## PRKCSH (Glucosidase 2 subunit beta), Homo sapiens (entries 1 to 272 of 1363)

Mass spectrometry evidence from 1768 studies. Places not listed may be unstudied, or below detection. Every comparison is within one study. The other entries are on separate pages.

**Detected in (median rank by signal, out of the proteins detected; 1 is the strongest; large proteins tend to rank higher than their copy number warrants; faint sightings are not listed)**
- UT-7 cells | #13 of 5900 (1 study)
- OMM2.3 cells | #29 of 3300 (1 study)
- KYSE-270 cells | #48 of 8300 (1 study)
- induced hepatocytes | #41 of 5900 (1 study)
- OVSAHO cells | #40 of 5000 (1 study)
- astrocytes (Homo sapiens with Severe acute respiratory syndrome coronavirus 2) | #48 of 5600 (1 study)
- astrocytes (Homo sapiens with Human immunodeficiency virus 1 with Severe acute respiratory syndrome coronavirus 2) | #49 of 5600 (1 study)
- NCI-H660 cells | #77 of 9500 (1 study)
- Huh7 cells (Homo sapiens with MERS coronavirus) | #66 of 6900 (1 study)
- pericytes (Homo sapiens with Severe acute respiratory syndrome coronavirus 2) | #69 of 6500 (1 study)
- SK-MEL-2 cells | #72 of 6600 (1 study)
- Ewing sarcoma cells | #79 of 7300 (1 study)
- TT cells | #90 of 8100 (1 study)
- DKFZ-BT66 cells | #77 of 5700 (1 study)
- epithelial cells | #55 of 2900 (1 study)
- HSMM-C3 cells | #72 of 4100 (1 study)
- pericytes (Homo sapiens with Human immunodeficiency virus 1 with Severe acute respiratory syndrome coronavirus 2) | #92 of 6500 (1 study)
- cancer cell lines | #100 of 7300 (1 study)
- PEO1 cells | #94 of 6300 (1 study)
- SNU-423 cells | #97 of 6600 (1 study)
- 1411H cells | #56 of 2100 (1 study)
- MFM223 and MDA-MB-231 cells | #110 of 6900 (1 study)
- DAOY cells | #100 of 5900 (2 studies, 53 to 150)
- bone marrow mesenchymal stromal cells | #94 of 4800 (2 studies, 81 to 110)
- ABC-1 cells | #78 of 3300 (1 study)
- mammary xenograft tumor (Homo sapiens with Mus musculus) | #120 of 8100 (1 study)
- HFFF2 cells (Homo sapiens with Human betaherpesvirus 5) | #120 of 6800 (1 study)
- Huh7 cells (Homo sapiens with SARS coronavirus) | #110 of 6500 (1 study)
- acute myeloid leukemia cells | #94 of 4300 (1 study)
- 1321N1 cells | #150 of 11000 (1 study)
- RH36 cells | #97 of 4300 (1 study)
- Huh7 cells (Homo sapiens with Severe acute respiratory syndrome coronavirus 2) | #120 of 5900 (2 studies, 75 to 160)
- SK-MEL-28 cells | #130 of 7000 (2 studies, 80 to 170)
- olfactory neuroepithelial cells | #83 of 2900 (1 study)
- cultured cancer cells | #140 of 8300 (1 study)
- BeWo b30 cells | #98 of 4000 (1 study)
- EBC-1 cells | #110 of 5000 (2 studies, 43 to 180)
- SW1990 cells | #130 of 7000 (1 study)
- AC16 cells | #130 of 6500 (2 studies, 110 to 150)
- HFFF-TERT fibroblasts (Homo sapiens with Human betaherpesvirus 5) | #140 of 7000 (2 studies, 120 to 150)
- choroid plexus organoids | #130 of 6300 (1 study)
- Hs 578T cells | #130 of 5800 (1 study)
- fibroblasts (Homo sapiens with Murine respirovirus) | #140 of 7300 (1 study)
- NCI-H929 cells | #160 of 8500 (1 study)
- lentoid bodies | #160 of 8700 (1 study)
- EA.hy926 cells | #150 of 7900 (2 studies, 97 to 210)
- aortic smooth muscle cells | #120 of 5300 (1 study)
- OMM2.5 cells | #100 of 3400 (1 study)
- hepatic stellate cells | #140 of 6400 (1 study)
- RPMI-8226 cells | #120 of 4900 (3 studies, 68 to 230)
- Mono-Mac-6 cells | #140 of 6000 (1 study)
- HCT-15 cells | #140 of 5900 (2 studies, 47 to 230)
- U1 cells (Homo sapiens with Human immunodeficiency virus 1) | #140 of 6400 (1 study)
- differentiated neural progenitor cells | #140 of 5900 (1 study)
- bone marrow plasma cells | #130 of 4900 (2 studies, 69 to 190)
- metastatic pancreatic ductal adenocarcinoma tumor | #150 of 7000 (1 study)
- A375R cells | #140 of 5600 (1 study)
- HFF-1 cells (Homo sapiens with Human betaherpesvirus 5) | #130 of 5100 (1 study)
- skin tumor | #150 of 6500 (1 study)
- SU.86.86 cells | #170 of 7900 (1 study)
- Huh7 cells (Homo sapiens with Poliovirus) | #83 of 1800 (1 study)
- dermal fibroblasts | #140 of 5300 (10 studies, middle half 92 to 250)
- pancreatic duct-like organoids | #140 of 5200 (2 studies, 98 to 190)
- patient-derived tumoroids | #160 of 6600 (1 study)
- RD cells | #180 of 7700 (2 studies, 120 to 230)
- 451Lu cells | #130 of 4000 (1 study)
- MNT-1 cells | #150 of 5800 (2 studies, 66 to 240)
- SK-N-SH cells | #120 of 3300 (1 study)
- HCC1937 cells | #130 of 4100 (1 study)
- A375 cells | #150 of 5500 (15 studies, middle half 72 to 190)
- iPSC-derived cardiac cells | #170 of 6800 (1 study)
- KG-1a cells | #160 of 6000 (1 study)
- cardiac endothelial cells | #190 of 8400 (1 study)
- endothelial colony forming cells | #190 of 8300 (1 study)
- pancreatic neuroendocrine neoplasm | #170 of 7000 (1 study)
- SK-N-SH cells (Homo sapiens with Severe acute respiratory syndrome coronavirus 2) | #140 of 4600 (1 study)
- DKFZ-BT40 cells | #160 of 5600 (1 study)
- MM.1S cells | #160 of 5600 (8 studies, middle half 150 to 220)
- HepG2 cells | #160 of 5800 (21 studies, middle half 140 to 300)
- MKL-1 cells (Homo sapiens with Merkel cell polyomavirus) | #130 of 3900 (1 study)
- telencephalic organoids | #160 of 5900 (1 study)
- ovarian tumor | #180 of 7300 (3 studies, 150 to 190)
- iPSC-derived astrocytes | #170 of 6800 (4 studies, 170 to 260)
- hESC-derived organoids | #180 of 7200 (1 study)
- C3A cells | #120 of 3400 (1 study)
- U251 cells | #160 of 5400 (3 studies, 140 to 260)
- Huh7 cells | #170 of 6500 (14 studies, middle half 110 to 280)
- LP-1 cells | #190 of 8100 (1 study)
- Hep3B2.1-7 cells | #170 of 6600 (1 study)
- Flp-In T-REx 293 cells | #200 of 8300 (1 study)
- neural stem cells | #200 of 8400 (2 studies, 180 to 220)
- iPSC-derived retinal pigment epithelium | #190 of 7600 (1 study)
- SCC13 cells | #140 of 4400 (1 study)
- brainstem organoids | #120 of 3000 (1 study)
- PC-3 cells | #160 of 5800 (10 studies, middle half 140 to 190)
- CuFi-5 cells | #130 of 3700 (1 study)
- intestinal organoid monolayers (Homo sapiens with microbial community) | #170 of 6300 (1 study)
- Calu-3 cells | #190 of 7400 (2 studies, 75 to 300)
- pericytes | #180 of 6500 (1 study)
- SK-N-SH cells (Homo sapiens with Japanese encephalitis virus) | #120 of 3200 (1 study)
- kidney organoids | #140 of 3800 (2 studies, 130 to 150)
- placenta | #89 of 1600 (3 studies, 72 to 270)
- BT-549 cells | #170 of 5900 (4 studies, 120 to 210)
- H1299 cells | #190 of 7300 (3 studies, 180 to 310)
- OVCAR-3 cells | #190 of 7300 (3 studies, 100 to 400)
- liver endothelial cells | #210 of 8400 (1 study)
- bone marrow stromal stem cells | #140 of 3700 (1 study)
- LX-2 cells | #190 of 7300 (2 studies, 72 to 320)
- chorionic villus | #59 of 680 (1 study)
- pancreatic stellate cells | #120 of 2600 (2 studies, 110 to 120)
- JJN-3 cells | #210 of 8400 (1 study)
- LM3 cells | #170 of 5300 (1 study)
- iPSC-derived skeletal muscle cells | #79 of 1200 (1 study)
- ERα-CALUX cells | #160 of 4700 (1 study)
- ME-1 cells | #180 of 5800 (1 study)
- WM239A cells | #200 of 7200 (1 study)
- KMS-34 cells | #160 of 4700 (1 study)
- fibroblasts (Homo sapiens with Human betaherpesvirus 5) | #200 of 6900 (1 study)
- blood outgrowth endothelial cells | #220 of 8300 (1 study)
- NCI-H1975 cells | #180 of 5500 (2 studies, 150 to 210)
- lung endothelial cells | #220 of 8500 (1 study)
- HFFF2 cells | #200 of 6700 (1 study)
- Flp-In 293 cells | #220 of 7700 (1 study)
- Huh7 cells (Homo sapiens with Dengue virus) | #100 of 1800 (1 study)
- NCI-H838 cells | #140 of 3100 (1 study)
- aortic endothelial cells | #190 of 6100 (2 studies, 180 to 210)
- SK-N-SH cells (Homo sapiens with West Nile virus) | #140 of 3200 (1 study)
- AC16 cells (Homo sapiens with Severe acute respiratory syndrome coronavirus 2) | #160 of 4400 (1 study)
- HFFF-TERT fibroblasts (Homo sapiens with human cytomegalovirus) | #190 of 5800 (1 study)
- H1975 cells | #140 of 3000 (1 study)
- mature monocyte-derived dendritic cells (Homo sapiens with human herpesvirus 2) | #160 of 3800 (1 study)
- SCC-25 cells | #140 of 3300 (1 study)
- embryonic stem cells | #210 of 7100 (6 studies, 110 to 480)
- LPS141 cells | #210 of 6600 (1 study)
- SET-2 cells | #200 of 5900 (1 study)
- H1688 cells | #120 of 2200 (1 study)
- RERF-LC-KJ cells | #140 of 3300 (1 study)
- glioblastoma stem cells | #140 of 2900 (2 studies, 98 to 180)
- iPSC-derived podocytes | #150 of 3400 (1 study)
- synovial fibroblasts | #120 of 2200 (3 studies, 84 to 190)
- ML-2 cells | #200 of 5800 (1 study)
- fibroblasts | #190 of 5700 (6 studies, 56 to 340)
- kidney endothelial cells | #240 of 8500 (1 study)
- monocyte-derived mature dendritic cells (Homo sapiens with Human alphaherpesvirus 2) | #160 of 3900 (1 study)
- HGEK-16 gingival keratinocytes (Homo sapiens with Aggregatibacter actinomycetemcomitans) | #150 of 3300 (1 study)
- skin fibroblasts | #160 of 3800 (9 studies, middle half 140 to 200)
- 293T cells (Homo sapiens with Severe acute respiratory syndrome coronavirus 2) | #230 of 7600 (1 study)
- iPSC-derived dopaminergic neurons | #240 of 8800 (1 study)
- valve interstitial cells | #230 of 7600 (1 study)
- HGEK-16 gingival keratinocytes (Homo sapiens with Aggregatibacter aphrophilus with Aggregatibacter actinomycetemcomitans) | #150 of 3300 (1 study)
- Kasumi-1 cells | #180 of 4500 (3 studies, 160 to 200)
- patient-derived glioblastoma cells | #170 of 4100 (1 study)
- dermal lymphatic endothelial cells | #180 of 4600 (1 study)
- HPNE cells | #190 of 4900 (1 study)
- gastric cancer cell lines | #230 of 7500 (1 study)
- skin-derived mast cells | #170 of 4100 (1 study)
- mesangial cells | #220 of 6800 (1 study)
- T47D cells | #180 of 4300 (8 studies, middle half 120 to 280)
- mature monocyte-derived dendritic cells (Homo sapiens with human herpesvirus 1) | #170 of 3800 (1 study)
- enteroids | #220 of 6300 (1 study)
- OPM-2 cells | #240 of 8100 (1 study)
- BT-20 cells | #210 of 6000 (2 studies, 200 to 220)
- U-87 MG cells | #200 of 5200 (4 studies, 180 to 600)
- LS180 cells | #290 of 11000 (1 study)
- temporal artery | #180 of 4200 (1 study)
- KM12SM cells | #220 of 6700 (1 study)
- SKOV3-IP1 cells | #220 of 6300 (1 study)
- MDA-MB-468 cells | #210 of 5600 (5 studies, 110 to 380)
- SEM cells | #250 of 8100 (1 study)
- HGEK-16 gingival keratinocytes | #160 of 3100 (1 study)
- MCF7 cells | #180 of 4000 (38 studies, middle half 140 to 250)
- monocyte-derived mature dendritic cells (Homo sapiens with Human alphaherpesvirus 1) | #180 of 3900 (1 study)
- liver sinusoidal endothelial cells | #230 of 6800 (1 study)
- GAMG cells | #240 of 7000 (2 studies)
- HGEK-16 gingival keratinocytes (Homo sapiens with Aggregatibacter aphrophilus) | #160 of 3300 (1 study)
- pluripotent stem cells | #210 of 5600 (1 study)
- neural progenitor cells | #220 of 5700 (5 studies, 62 to 460)
- HCC38 cells | #88 of 960 (1 study)
- granulosa cells | #180 of 4000 (4 studies, 120 to 210)
- MM6 cells | #220 of 5900 (1 study)
- 2102Ep cells | #160 of 3200 (1 study)
- WI-38 cells | #140 of 2500 (1 study)
- TEX cells | #240 of 6800 (1 study)
- PeTa cells | #170 of 3700 (1 study)
- low-density neutrophils | #160 of 3200 (1 study)
- 92-1 cells | #160 of 2900 (1 study)
- dental pulp stem cells | #190 of 4400 (1 study)
- brain endothelial cells | #270 of 8500 (1 study)
- SF188 cells | #150 of 2800 (1 study)
- bone marrow leukemic blasts | #140 of 2200 (1 study)
- MD55A3 cells | #260 of 7700 (1 study)
- KM12C cells | #240 of 6800 (1 study)
- cholangiocytes | #250 of 7500 (1 study)
- occipital artery | #190 of 4200 (1 study)
- HL-60 cells | #200 of 4600 (6 studies, 82 to 550)
- iPSC-derived myoblasts | #220 of 5700 (1 study)
- prostate cancer cells | #200 of 4500 (4 studies, 79 to 280)
- meibomian gland carcinoma cells | #180 of 3800 (1 study)
- adipose tissue mast cells | #160 of 3000 (1 study)
- C-28/I2 cells | #180 of 3800 (1 study)
- monocyte-derived mature dendritic cells | #190 of 3900 (1 study)
- NB4 cells | #210 of 4900 (2 studies)
- endometrium | #190 of 4000 (1 study)
- OV231 cells | #260 of 7200 (1 study)
- HLE-B3 cells | #200 of 4600 (1 study)
- PNT1A cells | #220 of 5300 (1 study)
- pancreatic β-like cell spheroids | #150 of 2400 (1 study)
- HEK293 Flp-In cells | #280 of 8400 (1 study)
- chronic lymphocytic leukemia cells | #190 of 3800 (3 studies, 130 to 650)
- SK-N-BE(2) cells | #250 of 6600 (2 studies, 240 to 250)
- vertebra | #230 of 5700 (1 study)
- cortical organoids | #210 of 4800 (5 studies, 100 to 430)
- HepAD38 cells | #200 of 4400 (1 study)
- KG-1 cells | #240 of 6000 (1 study)
- BLM cells | #270 of 7700 (1 study)
- RCC4 cells | #250 of 6300 (1 study)
- glioma stem cells | #260 of 7000 (3 studies, 180 to 430)
- CaOV3 cells | #220 of 5000 (1 study)
- HUVEC | #240 of 6000 (7 studies, 110 to 530)
- HK-2 cells (Homo sapiens with Severe acute respiratory syndrome coronavirus 2) | #210 of 4300 (1 study)
- NB1 cells | #290 of 8300 (2 studies, 250 to 320)
- THP-1 cells (Homo sapiens with Semliki Forest virus) | #220 of 4900 (1 study)
- BT-474 cells | #240 of 5800 (4 studies, 130 to 320)
- astrocytes | #200 of 4000 (3 studies, 81 to 330)
- VL-17A cells | #250 of 6100 (1 study)
- low-grade serous ovarian carcinoma cell lines | #240 of 5500 (1 study)
- neural retina | #91 of 810 (1 study)
- MEG-01 cells | #270 of 7300 (2 studies, 180 to 370)
- MV4-11 cells | #260 of 6300 (6 studies, 180 to 420)
- tumor pericytes | #240 of 5600 (1 study)
- Merkel cell carcinoma xenograft tumor (Homo sapiens with Mus musculus) | #330 of 11000 (1 study)
- articular chondrocytes | #200 of 4000 (2 studies, 200 to 210)
- skin mast cells | #170 of 2900 (1 study)
- PLB-985 cells | #250 of 5900 (1 study)
- iPSC-derived midbrain dopaminergic neurons | #270 of 6800 (2 studies, 110 to 420)
- PL-21 cells | #240 of 5700 (1 study)
- proximal tubular epithelial cells | #260 of 6400 (1 study)
- HFF-1 cells (Homo sapiens with Monkeypox virus) | #180 of 3000 (1 study)
- WPMY-1 cells | #180 of 3100 (1 study)
- N/TERT-1 keratinocytes | #270 of 6900 (1 study)
- Huh-7 Lunet cells | #170 of 2700 (1 study)
- KBM-7 cells | #280 of 7500 (1 study)
- peripheral blood AML blasts | #240 of 5500 (1 study)
- MO3.13 cells | #140 of 1800 (4 studies, 43 to 330)
- MDA-MB-435 cells | #150 of 2000 (1 study)
- cartilage chondrocytes | #180 of 3100 (1 study)
- myoblasts (Homo sapiens with Zika virus) | #190 of 3300 (1 study)
- OVCAR-8 cells | #260 of 6000 (3 studies, 250 to 400)
- mature monocyte-derived dendritic cells | #200 of 3800 (1 study)
- iPSC-derived neural cells | #300 of 8300 (1 study)
- brain organoids (Homo sapiens with Oropouche virus) | #240 of 5200 (1 study)
- bone marrow stromal cells | #180 of 2800 (2 studies, 140 to 210)
- spleen | #190 of 3200 (1 study)
- SK-OV-3 cells | #210 of 3900 (5 studies, 53 to 450)
- SK-MEL-147 cells | #300 of 8000 (1 study)
- A431/CCKBR cells | #200 of 3500 (1 study)
- retinal pigment epithelium | #280 of 7100 (1 study)
- testicular peritubular cells | #170 of 2600 (2 studies, 120 to 220)
- LGG275 astrocytoma cells | #250 of 5300 (1 study)
- peripheral blood leukemia cells | #250 of 5600 (3 studies, 250 to 350)
- peripheral blood leukocytes | #220 of 4100 (1 study)
- SK-MEL-239 cells | #230 of 4700 (1 study)
- LS1034 cells | #300 of 7900 (1 study)
- CD4+CCR6+ T cells | #240 of 5000 (1 study)
- ARPE-19 cells | #280 of 6600 (2 studies, 240 to 310)
- stem cell-derived islets | #230 of 4700 (1 study)
- BT40 cells | #230 of 4600 (1 study)
- AML blasts | #260 of 5800 (2 studies)
- HEK293A cells | #230 of 4400 (1 study)
- NCI-H2030 cells | #260 of 5600 (2 studies, 140 to 370)
- cytotrophoblast progenitor cells | #190 of 2900 (1 study)
- PANC-1 and stellate cell co-culture | #160 of 2200 (1 study)